Clathrin light chain (C4B63_207g1), Trypanosoma cruzi [A0A2V2UQX4]

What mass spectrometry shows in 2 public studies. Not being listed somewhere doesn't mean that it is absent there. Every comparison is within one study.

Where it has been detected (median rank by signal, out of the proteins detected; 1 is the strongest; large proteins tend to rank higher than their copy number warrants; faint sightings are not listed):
• cultured cells (Trypanosoma cruzi with Rattus norvegicus)	#160 of 3100 (1 study)
• cultured cells	#390 of 3200 (1 study)
• trypomastigotes	#1500 of 2300 (1 study)

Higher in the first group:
• Trypanosoma cruzi Sylvio X10 amastigotes purified from infected H9-C2 cardiomyocyte cultures vs Trypanosoma cruzi Sylvio X10 epimastigotes from axenic culture; amastigotes vs epimastigotes: 1.9-fold (n=4)